Title: AKR1C4 aldo-keto reductase family 1, member C-like 1, Sus scrofa

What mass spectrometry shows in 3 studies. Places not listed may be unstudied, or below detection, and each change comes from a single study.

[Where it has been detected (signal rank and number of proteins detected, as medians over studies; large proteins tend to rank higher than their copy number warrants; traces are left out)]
* lung lower lobe  rank 360 of 3200 (1 study)
* lung upper lobe  rank 400 of 2900 (1 study)
* lung  rank 390 of 2400 (1 study)
* bladder urothelium  rank 290 of 490 (1 study)